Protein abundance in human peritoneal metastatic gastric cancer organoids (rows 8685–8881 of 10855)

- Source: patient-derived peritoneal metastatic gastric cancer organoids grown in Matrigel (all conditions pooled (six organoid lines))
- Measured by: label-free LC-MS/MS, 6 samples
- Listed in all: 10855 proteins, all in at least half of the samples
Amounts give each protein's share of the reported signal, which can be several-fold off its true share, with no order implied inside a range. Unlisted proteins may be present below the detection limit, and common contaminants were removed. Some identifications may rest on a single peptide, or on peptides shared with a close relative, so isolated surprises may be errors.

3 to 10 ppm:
gene,protein_name
AADAT,"Kynurenine/alpha-aminoadipate aminotransferase, mitochondrial"
AASDH,Beta-alanine-activating enzyme
AASS,"Alpha-aminoadipic semialdehyde synthase, mitochondrial"
ABHD15,Protein ABHD15
ACP5,Tartrate-resistant acid phosphatase type 5
ADARB1,Double-stranded RNA-specific editase 1
AHDC1,Transcription factor Gibbin
AKT3,RAC-gamma serine/threonine-protein kinase
AMH,Muellerian-inhibiting factor
AMOTL1,Angiomotin-like protein 1
AMPD3,AMP deaminase 3
ANKRD13C,Ankyrin repeat domain-containing protein 13C
ANKRD16,Ankyrin repeat domain-containing protein 16
ANKRD46,Ankyrin repeat domain-containing protein 46
ANKRD50,Ankyrin repeat domain-containing protein 50
AP5B1,AP-5 complex subunit beta-1
APOD,Apolipoprotein D
AQP11,Aquaporin-11
ARHGAP20,Rho GTPase-activating protein 20
ARHGEF37,Rho guanine nucleotide exchange factor 37
ARHGEF38,Rho guanine nucleotide exchange factor 38
ARHGEF4,Rho guanine nucleotide exchange factor 4
ARL14,ADP-ribosylation factor-like protein 14
ASB1,Ankyrin repeat and SOCS box protein 1
ASB6,Ankyrin repeat and SOCS box protein 6
ASPHD2,Aspartate beta-hydroxylase domain-containing protein 2
ASTE1,Single-strand DNA endonuclease ASTE1
ATG4A,Cysteine protease ATG4A
ATP8A1,Phospholipid-transporting ATPase IA
BCORL1,BCL-6 corepressor-like protein 1
BMAL1,Basic helix-loop-helix ARNT-like protein 1
BOK,Bcl-2-related ovarian killer protein
BRPF3,Bromodomain and PHD finger-containing protein 3
C1QB,Complement C1q subcomponent subunit B
C1R,Complement C1r subcomponent
CADPS,Calcium-dependent secretion activator 1
CASP1,Caspase-1
CBFA2T2,Protein CBFA2T2
CBX2,Chromobox protein homolog 2
CCDC175,Coiled-coil domain-containing protein 175
CDC7,Cell division cycle 7-related protein kinase
CDKN1B,Cyclin-dependent kinase inhibitor 1B
CENPU,Centromere protein U
CHRNA1,Acetylcholine receptor subunit alpha
CILP,Cartilage intermediate layer protein 1
CINP,Cyclin-dependent kinase 2-interacting protein
CLOCK,Circadian locomoter output cycles protein kaput
CRB3,Protein crumbs homolog 3
CYSRT1,Cysteine-rich tail protein 1
DBF4,Protein DBF4 homolog A
DIP2C,Disco-interacting protein 2 homolog C
DLGAP2,Disks large-associated protein 2
DPY30,Protein dpy-30 homolog
E2F5,Transcription factor E2F5
E2F6,Transcription factor E2F6
EFCAB7,EF-hand calcium-binding domain-containing protein 7
EIF4E3,Eukaryotic translation initiation factor 4E type 3
ELF2,ETS-related transcription factor Elf-2
ELOVL5,Very long chain fatty acid elongase 5
ENTPD8,Ectonucleoside triphosphate diphosphohydrolase 8
FADS1,Acyl-CoA (8-3)-desaturase
FAM174B,Membrane protein FAM174B
FBXO46,F-box only protein 46
FES,Tyrosine-protein kinase Fes/Fps
FGD6,"FYVE, RhoGEF and PH domain-containing protein 6"
FGFR3,Fibroblast growth factor receptor 3
FIZ1,Flt3-interacting zinc finger protein 1
FKTN,Ribitol-5-phosphate transferase FKTN
GASK1B,Golgi-associated kinase 1B
GBA3,Cytosolic beta-glucosidase
GLDC,"Glycine dehydrogenase (decarboxylating), mitochondrial"
GLRX2,"Glutaredoxin-2, mitochondrial"
GMCL1,Germ cell-less protein-like 1
GPBP1L1,Vasculin-like protein 1
GPSM2,G-protein-signaling modulator 2
GPT,Alanine aminotransferase 1
GSDME,Gasdermin-E
GUCD1,Protein GUCD1
HDDC3,"Guanosine-3',5'-bis(diphosphate) 3'-pyrophosphohydrolase MESH1"
HEXD,Hexosaminidase D
HIC2,Hypermethylated in cancer 2 protein
HK3,Hexokinase-3
IDS,Iduronate 2-sulfatase
IKBKE,Inhibitor of nuclear factor kappa-B kinase subunit epsilon
IL10RB,Interleukin-10 receptor subunit beta
ING3,Inhibitor of growth protein 3
ITGAM,Integrin alpha-M
JADE2,E3 ubiquitin-protein ligase Jade-2
KCTD14,BTB/POZ domain-containing protein KCTD14
KLHDC10,Kelch domain-containing protein 10
KLHL42,Kelch-like protein 42
KPNA7,Importin subunit alpha-8
LCMT2,tRNA wybutosine-synthesizing protein 4
LIMK1,LIM domain kinase 1
LONRF2,LON peptidase N-terminal domain and RING finger protein 2
LSM11,U7 snRNA-associated Sm-like protein LSm11
LYSMD2,LysM and putative peptidoglycan-binding domain-containing protein 2
MAP1LC3A,Microtubule-associated protein 1 light chain 3 alpha
MAP3K6,Mitogen-activated protein kinase kinase kinase 6
MAP3K8,Mitogen-activated protein kinase kinase kinase 8
MAST3,Microtubule-associated serine/threonine-protein kinase 3
MED10,Mediator of RNA polymerase II transcription subunit 10
MLLT6,Protein AF-17
MMADHC,Cobalamin trafficking protein CblD
MMRN2,Multimerin-2
MYOT,Myotilin
NAA80,N-alpha-acetyltransferase 80
NDST2,Bifunctional heparan sulfate N-deacetylase/N-sulfotransferase 2
NHS,Actin remodeling regulator NHS
NME4,"Nucleoside diphosphate kinase, mitochondrial"
NRBP2,Nuclear receptor-binding protein 2
NSMAF,Protein FAN
NSUN3,"tRNA (cytosine(34)-C(5))-methyltransferase, mitochondrial"
OR56A1,Olfactory receptor 56A1
OTUD3,OTU domain-containing protein 3
OVOL2,Transcription factor Ovo-like 2
PALM3,Paralemmin-3
PCDHGB5,Protocadherin gamma-B5
PELI2,E3 ubiquitin-protein ligase pellino homolog 2
PEX2,Peroxisome biogenesis factor 2
PIAS2,E3 SUMO-protein ligase PIAS2
PLA1A,Phospholipase A1 member A
PLA2G4F,Cytosolic phospholipase A2 zeta
PLPP1,Phospholipid phosphatase 1
PRICKLE3,Prickle planar cell polarity protein 3
PRKAA2,5'-AMP-activated protein kinase catalytic subunit alpha-2
PRKAG2,5'-AMP-activated protein kinase subunit gamma-2
PSD4,PH and SEC7 domain-containing protein 4
PTBP2,Polypyrimidine tract-binding protein 2
PTPRG,Receptor-type tyrosine-protein phosphatase gamma
PWWP2A,PWWP domain-containing protein 2A
R3HCC1L,Coiled-coil domain-containing protein R3HCC1L
RAB34,
RASSF3,Ras association domain-containing protein 3
RC3H2,Roquin-2
REST,RE1-silencing transcription factor
RFNG,"Beta-1,3-N-acetylglucosaminyltransferase radical fringe"
RHPN1,Rhophilin-1
RIC1,Guanine nucleotide exchange factor subunit RIC1
RIMS1,Regulating synaptic membrane exocytosis protein 1
RIPK3,Receptor-interacting serine/threonine-protein kinase 3
RLF,Zinc finger protein Rlf
RNF10,E3 ubiquitin-protein ligase RNF10
RNF138,E3 ubiquitin-protein ligase RNF138
RNF146,E3 ubiquitin-protein ligase RNF146
RPAIN,RPA-interacting protein
RPH3AL,Rab effector Noc2
SAMD8,Sphingomyelin synthase-related protein 1
SASH1,SAM and SH3 domain-containing protein 1
SCAPER,S phase cyclin A-associated protein in the endoplasmic reticulum
SERPINA4,Kallistatin
SERPINI1,Neuroserpin
SGPP2,Sphingosine-1-phosphate phosphatase 2
SH3BP5L,SH3 domain-binding protein 5-like
SH3D21,SH3 domain-containing protein 21
SIMC1,SUMO-interacting motif-containing protein 1
SIX4,Homeobox protein SIX4
SKA3,Spindle and kinetochore-associated protein 3
SLC19A2,Thiamine transporter 1
SLC2A14,"Solute carrier family 2, facilitated glucose transporter member 14"
SLC49A4,Solute carrier family 49 member 4
SMC1B,Structural maintenance of chromosomes protein 1B
SNX25,Sorting nexin-25
SNX29,Sorting nexin-29
SP2,Transcription factor Sp2
SSH2,Protein phosphatase Slingshot homolog 2
ST3GAL6,"Type 2 lactosamine alpha-2,3-sialyltransferase"
STAB1,Stabilin-1
STK17B,Serine/threonine-protein kinase 17B
SYNE3,Nesprin-3
SZT2,KICSTOR complex protein SZT2
TAB3,TGF-beta-activated kinase 1 and MAP3K7-binding protein 3
TADA2A,Transcriptional adapter 2-alpha
TAF11,Transcription initiation factor TFIID subunit 11
TBC1D16,TBC1 domain family member 16
TEDC1,Tubulin epsilon and delta complex protein 1
TGFBR1,TGF-beta receptor type-1
TIGD2,Tigger transposable element-derived protein 2
TMC6,Transmembrane channel-like protein 6
TMEM50B,Transmembrane protein 50B
TNFRSF11A,Tumor necrosis factor receptor superfamily member 11A
TNFRSF11B,Tumor necrosis factor receptor superfamily member 11B
TNKS,Poly [ADP-ribose] polymerase tankyrase-1
TRIM62,E3 ubiquitin-protein ligase TRIM62
TRMT10A,tRNA methyltransferase 10 homolog A
TSC22D1,TSC22 domain family protein 1
TSHZ3,Teashirt homolog 3
TTC34,Tetratricopeptide repeat protein 34
WDR35,WD repeat-containing protein 35
ZDHHC23,Palmitoyltransferase ZDHHC23
ZFP3,Zinc finger protein 3 homolog
ZNF280D,Zinc finger protein 280D
ZNF444,Zinc finger protein 444
ZNF791,Zinc finger protein 791
ZRSR2,U2 small nuclear ribonucleoprotein auxiliary factor 35 kDa subunit-related protein 2
ZSWIM9,Uncharacterized protein ZSWIM9
ZZZ3,ZZ-type zinc finger-containing protein 3